**Homo sapiens PRPF3 – U4/U6 small nuclear ribonucleoprotein Prp3 (entries 1 to 255 of 765)**

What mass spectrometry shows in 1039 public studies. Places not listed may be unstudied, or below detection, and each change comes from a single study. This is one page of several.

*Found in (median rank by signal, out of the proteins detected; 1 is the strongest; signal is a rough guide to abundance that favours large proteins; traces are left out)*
* RC-K8 cells	rank 370 of 7800 (1 study)
* fibroblasts (Homo sapiens with Human betaherpesvirus 5)	rank 350 of 6900 (1 study)
* K029A cells	rank 360 of 6600 (1 study)
* KM12L4a cells	rank 350 of 5600 (1 study)
* 1321N1 cells	rank 530 of 11000 (1 study)
* HaCaT cells (Homo sapiens with Human alphaherpesvirus 1)	rank 430 of 5800 (1 study)
* Hep3B2.1-7 cells	rank 460 of 6600 (1 study)
* SNU-C5 cells (Homo sapiens with Escherichia coli)	rank 600 of 9100 (1 study)
* cancer cell lines	rank 520 of 6900 (2 studies, 500 to 540)
* MD55A3 cells	rank 570 of 7700 (1 study)
* KCNR cells	rank 610 of 8700 (1 study)
* MCF7 and T47D cells	rank 570 of 7400 (1 study)
* OCI-Ly1 cells	rank 610 of 7900 (1 study)
* SNU-C5 cells	rank 610 of 8000 (1 study)
* JJN-3 cells	rank 680 of 8400 (1 study)
* embryoid bodies	rank 650 of 7200 (1 study)
* MAST109 cells	rank 720 of 8700 (1 study)
* NCI-H929 cells	rank 720 of 8500 (1 study)
* KYSE-270 cells	rank 710 of 8300 (1 study)
* urothelial cells (Homo sapiens with BK polyomavirus)	rank 680 of 7500 (1 study)
* urothelial cells	rank 690 of 7500 (1 study)
* GP2d cells	rank 660 of 6200 (1 study)
* SNU-423 cells	rank 690 of 6600 (1 study)
* HLE-B3 cells	rank 580 of 4600 (1 study)
* lung microvascular endothelial cells	rank 580 of 4600 (1 study)
* 1BR3-hTERT cells	rank 740 of 7400 (1 study)
* SEM cells	rank 800 of 8100 (1 study)
* blood serum	rank 320 of 1300 (1 study)
* cultured breast cell line	rank 750 of 6900 (1 study)
* D283 Med cells	rank 890 of 9600 (1 study)
* tumor	rank 730 of 6200 (1 study)
* SK-MEL-147 cells	rank 870 of 8000 (1 study)
* NCI-H1568 cells	rank 820 of 7200 (1 study)
* lymphoma cell lines	rank 940 of 9100 (1 study)
* cervical squamous cell carcinoma cells	rank 790 of 6300 (1 study)
* QH cells	rank 590 of 3500 (1 study)
* ovarian clear cell carcinoma cells	rank 780 of 6100 (1 study)
* T-ALL cells	rank 690 of 4800 (2 studies, 620 to 760)
* THP-1 cells (Homo sapiens with Semliki Forest virus)	rank 710 of 4900 (1 study)
* renal proximal tubular epithelial cells	rank 880 of 7500 (1 study)
* Mast97 cells	rank 950 of 8700 (1 study)
* HEK293T cells (Homo sapiens with Severe acute respiratory syndrome coronavirus 2)	rank 750 of 5200 (1 study)
* MOLT-4 cells	rank 780 of 5600 (2 studies, 630 to 930)
* Flp-In T-REx 293 cells	rank 960 of 8300 (1 study)
* GSC456 glioblastoma stem cells	rank 880 of 7000 (1 study)
* renal proximal tubular epithelial cells (Homo sapiens with BK polyomavirus)	rank 920 of 7500 (1 study)
* NALM-6 cells	rank 990 of 8100 (1 study)
* B-ALL cells	rank 470 of 1800 (1 study)
* TIG-3 cells	rank 900 of 6700 (1 study)
* AC16 cells (Homo sapiens with Severe acute respiratory syndrome coronavirus 2)	rank 730 of 4400 (1 study)
* HFFF-TERT fibroblasts (Homo sapiens with Vaccinia virus)	rank 920 of 6900 (2 studies, 750 to 1100)
* BLM cells	rank 980 of 7700 (1 study)
* fibroblasts (Homo sapiens with Murine respirovirus)	rank 950 of 7300 (1 study)
* A375R cells	rank 840 of 5600 (1 study)
* MDA-MB-231-LM2 cells	rank 840 of 5600 (1 study)
* HEK293 Flp-In cells	rank 1000 of 8400 (1 study)
* HFFF-TERT fibroblasts	rank 940 of 6900 (2 studies, 720 to 1200)
* iPSC-derived neuronal cells	rank 990 of 7600 (1 study)
* SU.86.86 cells	rank 1000 of 7900 (1 study)
* HFFF-TERT fibroblasts (Homo sapiens with Human betaherpesvirus 5)	rank 950 of 7000 (2 studies, 870 to 1000)
* 293T cells (Homo sapiens with Severe acute respiratory syndrome coronavirus 2)	rank 1000 of 7600 (1 study)
* RPMI-8226 cells	rank 900 of 6200 (2 studies, 580 to 1200)
* neuroblastoma cells	rank 600 of 2700 (2 studies, 440 to 760)
* ABC-1 cells	rank 670 of 3300 (1 study)
* Ishikawa cells	rank 860 of 5400 (2 studies, 820 to 900)
* embryonic stem cells	rank 1000 of 7100 (6 studies, 810 to 2200)
* NB1 cells	rank 1100 of 8300 (2 studies, 480 to 1700)
* SK-N-BE(2) cells	rank 1000 of 6600 (2 studies, 920 to 1100)
* stem cell-derived cerebral organoids	rank 920 of 5600 (1 study)
* mesangial cells	rank 1000 of 6800 (1 study)
* OV231 cells	rank 1100 of 7200 (1 study)
* KBM-7 cells	rank 1100 of 7500 (1 study)
* gastric cancer cell lines	rank 1100 of 7500 (1 study)
* SK-N-SH cells (Homo sapiens with Severe acute respiratory syndrome coronavirus 2)	rank 870 of 4600 (1 study)
* BT-20 cells	rank 1200 of 8100 (1 study)
* A549 cells (Homo sapiens with Simian adenovirus Y25 with Severe acute respiratory syndrome coronavirus 2)	rank 1000 of 6400 (1 study)
* breast	rank 990 of 5900 (1 study)
* fibroblasts (Homo sapiens with human cytomegalovirus)	rank 1100 of 6600 (1 study)
* SF188 cells	rank 680 of 2800 (1 study)
* pancreatic cancer cells	rank 1000 of 6300 (3 studies, 920 to 2100)
* SK-N-BE(2) cells (Homo sapiens with Human alphaherpesvirus 3)	rank 980 of 5600 (1 study)
* luminal progenitor cells	rank 1000 of 5800 (1 study)
* CHME3 cells	rank 810 of 3800 (1 study)
* fibroblasts	rank 1100 of 6800 (5 studies, 720 to 2900)
* cultured cancer cells	rank 1200 of 8300 (1 study)
* Huh7 cells (Homo sapiens with Severe acute respiratory syndrome coronavirus 2)	rank 1000 of 5900 (2 studies, 980 to 1100)
* HEL92.1.7 cells	rank 1000 of 5800 (1 study)
* perirhinal cortex	rank 950 of 4900 (1 study)
* UT-7 cells	rank 1000 of 5900 (1 study)
* intermediate monocytes	rank 880 of 4100 (1 study)
* LNCaP AI cells	rank 1100 of 6700 (1 study)
* iPSC-derived neural cells	rank 1300 of 8300 (1 study)
* MKL-1 cells (Homo sapiens with Merkel cell polyomavirus)	rank 870 of 3900 (1 study)
* CD8+ CAR-T cells	rank 1100 of 6400 (1 study)
* MDA-MB-435 cells	rank 630 of 2000 (1 study)
* LM2 cells	rank 1200 of 7400 (1 study)
* WaGa cells (Homo sapiens with Merkel cell polyomavirus)	rank 910 of 4200 (1 study)
* neurons	rank 1100 of 5800 (1 study)
* SNU-387 cells	rank 1100 of 6300 (2 studies, 180 to 2100)
* foreskin fibroblasts	rank 1200 of 7200 (1 study)
* C-28/I2 cells	rank 880 of 3800 (1 study)
* VL-17A cells	rank 1100 of 6100 (1 study)
* SH-SY5Y cells	rank 1200 of 7300 (14 studies, middle half 980 to 1500)
* iPSC-derived retinal pigment epithelium	rank 1300 of 7600 (1 study)
* CD34+ hematopoietic stem/progenitor cells	rank 1200 of 7000 (1 study)
* astrocytes (Homo sapiens with Human immunodeficiency virus 1 with Severe acute respiratory syndrome coronavirus 2)	rank 1100 of 5600 (1 study)
* LS180 cells	rank 1500 of 11000 (1 study)
* SK-MEL-28 cells	rank 1200 of 7000 (2 studies, 1000 to 1400)
* prostate cancer cells	rank 1200 of 7100 (3 studies, 660 to 2000)
* OMM2.3 cells	rank 840 of 3300 (1 study)
* CD4+CCR6+ T cells	rank 1000 of 5000 (1 study)
* NCI-H23 cells	rank 1100 of 5400 (2 studies, 960 to 1200)
* SIG-M5 cells	rank 1100 of 5800 (1 study)
* MM6 cells	rank 1100 of 5900 (1 study)
* SW480 and SW620 cells	rank 900 of 3700 (1 study)
* Burkitt lymphoma tumor	rank 1000 of 4900 (1 study)
* metastatic pancreatic ductal adenocarcinoma tumor	rank 1200 of 7000 (1 study)
* PEO1 cells	rank 1200 of 6300 (1 study)
* AMO-1 cells	rank 940 of 3900 (2 studies, 320 to 1600)
* AML blasts	rank 1100 of 5800 (2 studies, 1000 to 1300)
* double-positive cells	rank 1100 of 5800 (1 study)
* N/TERT-1 keratinocytes	rank 1300 of 6900 (1 study)
* trophectoderm-like cells	rank 1400 of 8600 (1 study)
* tumor pericytes	rank 1100 of 5600 (1 study)
* OCI cells	rank 820 of 2900 (1 study)
* H460 cells	rank 1100 of 4800 (2 studies, 960 to 1200)
* Calu-3 cells	rank 1300 of 7400 (2 studies, 820 to 1800)
* peripheral blood AML blasts	rank 1100 of 5500 (1 study)
* CD4+ CAR-T cells	rank 1100 of 5100 (1 study)
* OV81.2 cells	rank 1300 of 7200 (1 study)
* BT-549 cells	rank 1200 of 5900 (4 studies, 1100 to 1400)
* PeTa cells	rank 940 of 3700 (1 study)
* PSN1 cells	rank 1500 of 8900 (1 study)
* A549-hACE2 cells (Homo sapiens with Severe acute respiratory syndrome coronavirus 2)	rank 1300 of 6700 (1 study)
* A549-hACE2 cells	rank 1300 of 6700 (1 study)
* OVCAR-3 cells	rank 1500 of 8700 (2 studies, 1200 to 1700)
* JeKo-1 cells	rank 1200 of 5500 (1 study)
* RD cells (Homo sapiens with Enterovirus A71)	rank 810 of 2600 (1 study)
* neural progenitor cells	rank 1400 of 7300 (3 studies, 1200 to 1700)
* LP-1 cells	rank 1400 of 8100 (1 study)
* RKO cells	rank 1200 of 5200 (9 studies, middle half 1000 to 1300)
* astrocytes (Homo sapiens with Severe acute respiratory syndrome coronavirus 2)	rank 1200 of 5600 (1 study)
* osteosarcoma cells	rank 1300 of 7100 (1 study)
* SCC13 cells	rank 1100 of 4400 (1 study)
* MCF7 cells	rank 1100 of 4600 (31 studies, middle half 820 to 1500)
* MDA-MB-231 cells	rank 1100 of 4700 (34 studies, middle half 970 to 1300)
* THP-1 cells	rank 1100 of 4400 (18 studies, middle half 790 to 1300)
* iPSC-derived cardiac cells	rank 1300 of 6800 (1 study)
* MEL202 R625G-DEG cells	rank 1400 of 7900 (1 study)
* KMS-34 cells	rank 1100 of 4700 (1 study)
* skin tumor	rank 1300 of 6500 (1 study)
* HaCaT cells	rank 1400 of 7100 (4 studies, 410 to 1800)
* TEX cells	rank 1300 of 6800 (1 study)
* neural stem cells	rank 1500 of 8400 (2 studies, 1300 to 1700)
* A549 cells (Homo sapiens with Human adenovirus C serotype 5)	rank 1200 of 5600 (1 study)
* testis	rank 1300 of 5700 (1 study)
* astrocytes	rank 1200 of 5600 (1 study)
* mesenchymal stem cells	rank 1400 of 6900 (2 studies, 920 to 1800)
* KG-1a cells	rank 1300 of 6000 (1 study)
* HCT116 cells	rank 1200 of 5400 (31 studies, middle half 1100 to 1500)
* NCI-H660 cells	rank 1600 of 9500 (1 study)
* K562 cells	rank 1300 of 5900 (23 studies, middle half 1100 to 1700)
* OPM-2 cells	rank 1500 of 8100 (1 study)
* HAP1 cells	rank 1400 of 7000 (12 studies, middle half 940 to 1600)
* induced pluripotent stem cells	rank 1400 of 7300 (18 studies, middle half 1200 to 1800)
* 293T cells	rank 1200 of 5400 (2 studies, 990 to 1500)
* A375 cells	rank 1300 of 5900 (12 studies, middle half 1100 to 1500)
* iPSC-derived midbrain progenitor cells	rank 1400 of 6700 (1 study)
* OCI-AML5 cells	rank 1300 of 5900 (1 study)
* iPSC-derived cardioids	rank 1100 of 4600 (1 study)
* Jurkat cells	rank 1300 of 5900 (18 studies, middle half 1100 to 1600)
* NCI-H1975 cells	rank 1300 of 5500 (2 studies, 990 to 1500)
* CD4+ T cells	rank 1200 of 5200 (4 studies, 840 to 2000)
* A2780 cells	rank 1300 of 6100 (4 studies, 690 to 2200)
* 143B cells	rank 1200 of 4500 (1 study)
* colorectal cancer organoids	rank 1400 of 6200 (3 studies, 510 to 3600)
* A431 cells	rank 1500 of 7900 (3 studies, 1300 to 2100)
* Huh7 cells (Homo sapiens with SARS coronavirus)	rank 1400 of 6500 (1 study)
* Flp-In 293 cells	rank 1500 of 7700 (1 study)
* VCaP cells	rank 1400 of 6300 (2 studies, 1300 to 1500)
* HEK293 cells	rank 1300 of 6000 (44 studies, middle half 1000 to 1800)
* THP-1 macrophages (Homo sapiens with Vaccinia virus)	rank 1500 of 7200 (1 study)
* MDA-MB-468 cells	rank 1300 of 5600 (5 studies, 1200 to 1800)
* BE(2)-C cells	rank 1300 of 5400 (2 studies, 1100 to 1500)
* T-REx-293 cells	rank 1500 of 7100 (2 studies, 1200 to 1700)
* HFFF2 cells (Homo sapiens with Human betaherpesvirus 5)	rank 1400 of 6800 (1 study)
* PL-21 cells	rank 1300 of 5700 (1 study)
* PLB-985 cells	rank 1400 of 5900 (1 study)
* Calu-3 cells (Homo sapiens with Severe acute respiratory syndrome coronavirus 2)	rank 1500 of 7400 (4 studies, 950 to 2500)
* KG-1 cells	rank 1400 of 6000 (1 study)
* cancer-associated fibroblasts	rank 1400 of 6700 (2 studies, 1000 to 1900)
* MIA PaCa-2 cells	rank 1300 of 5600 (10 studies, middle half 1200 to 1700)
* BT-474 cells	rank 1400 of 5800 (4 studies, 1300 to 1700)
* A549-ACE2 cells (Homo sapiens with Severe acute respiratory syndrome coronavirus 2)	rank 1300 of 5700 (3 studies, 540 to 3200)
* SD-1 cells	rank 1400 of 5700 (1 study)
* valve interstitial cells	rank 1600 of 7600 (1 study)
* NB4 cells	rank 1300 of 4900 (2 studies, 1200 to 1300)
* HMC3 cells	rank 1600 of 8100 (2 studies, 860 to 2400)
* RS4;11 cells	rank 1400 of 5800 (1 study)
* A549-ACE2 cells	rank 1400 of 5700 (3 studies, 560 to 3000)
* U1 cells (Homo sapiens with Human immunodeficiency virus 1)	rank 1500 of 6400 (1 study)
* SKOV3-IP1 cells	rank 1500 of 6300 (1 study)
* TT cells	rank 1600 of 8100 (1 study)
* U937 cells	rank 1300 of 5400 (6 studies, 1100 to 1700)
* NT2-D1 cells	rank 1300 of 4800 (1 study)
* HPAF-II cells	rank 1300 of 4900 (1 study)
* SU-DIPGXIII cells	rank 940 of 2600 (1 study)
* Caco-2 cells (Homo sapiens with Severe acute respiratory syndrome coronavirus 2)	rank 1300 of 5100 (4 studies, 960 to 1500)
* Huh7 cells (Homo sapiens with MERS coronavirus)	rank 1500 of 6900 (1 study)
* SET-2 cells	rank 1400 of 5900 (1 study)
* SK-N-BE(2)-C cells	rank 1300 of 4700 (1 study)
* Ewing sarcoma cells	rank 1600 of 7300 (1 study)
* EOL-1 cells	rank 1400 of 5900 (1 study)
* peripheral blood leukemia cells	rank 1400 of 5600 (3 studies, 1100 to 1500)
* MFM223 and MDA-MB-231 cells	rank 1600 of 6900 (1 study)
* LS1034 cells	rank 1700 of 7900 (1 study)
* Merkel cell carcinoma xenograft tumor (Homo sapiens with Mus musculus)	rank 1900 of 11000 (1 study)
* HPNE cells	rank 1300 of 4900 (1 study)
* Huh7 cells	rank 1600 of 7300 (10 studies, middle half 1400 to 1900)
* AML cells	rank 1500 of 6000 (3 studies, 1100 to 1900)
* A549 cells (Homo sapiens with Influenza A virus)	rank 1600 of 7100 (4 studies, 750 to 1800)
* HEK293T cells (Homo sapiens with Human immunodeficiency virus 2)	rank 540 of 820 (1 study)
* HL-60 cells	rank 1400 of 5500 (4 studies, 910 to 1800)
* pelvis bone marrow	rank 1400 of 5500 (1 study)
* T24 cells	rank 1500 of 6400 (2 studies, 1200 to 1800)
* RD cells	rank 1700 of 7700 (2 studies, 1600 to 1800)
* prostate cancer organoids	rank 1600 of 7100 (1 study)
* HEK293T cells	rank 1400 of 5200 (47 studies, middle half 1000 to 1800)
* HSMM-C3 cells	rank 1200 of 4100 (1 study)
* SUM159PT cells	rank 1400 of 5600 (5 studies, 1100 to 2800)
* SW620 cells	rank 1600 of 6800 (3 studies, 1300 to 2000)
* KM12 cells	rank 1400 of 5500 (2 studies, 1100 to 1800)
* HEK293T cells (Homo sapiens with Human immunodeficiency virus 1)	rank 540 of 800 (1 study)
* SW480 cells	rank 1600 of 6700 (8 studies, middle half 1300 to 1700)
* Hs 578T cells	rank 1400 of 5600 (2 studies, 1200 to 1700)
* mobilized peripheral blood CD34+ cells	rank 1800 of 8300 (1 study)
* COR-L24 cells	rank 1800 of 8500 (1 study)
* pluripotent stem cells	rank 1500 of 5600 (1 study)
* MOLM-13 cells	rank 1400 of 4800 (4 studies, 880 to 1700)
* SW1990 cells	rank 1700 of 7000 (1 study)
* Mono-Mac-6 cells	rank 1500 of 6000 (1 study)
* bladder cancer cell lines	rank 1400 of 4900 (1 study)
* PC-3 and PC-3M cells	rank 1000 of 2600 (1 study)
* MCF10A cells	rank 1500 of 6000 (8 studies, middle half 1400 to 1800)
* HCCLM3 cells	rank 1500 of 5800 (1 study)
* THP-1 macrophages	rank 1400 of 5200 (6 studies, 760 to 2900)
* dental pulp stem cells	rank 1300 of 4400 (1 study)
* hESC-derived organoids	rank 1700 of 7200 (1 study)
* hippocampus	rank 1500 of 5300 (1 study)
* CD3+ T cells	rank 1100 of 3100 (1 study)
* HK-2 cells	rank 1400 of 4600 (2 studies, 1100 to 1700)
* pericytes (Homo sapiens with Severe acute respiratory syndrome coronavirus 2)	rank 1600 of 6500 (1 study)
* Kasumi-1 cells	rank 1400 of 4500 (3 studies, 1100 to 1500)
* Ewing sarcoma xenograft tumors (Homo sapiens with Mus musculus)	rank 1500 of 5600 (1 study)
* NBL-S cells	rank 1300 of 3900 (1 study)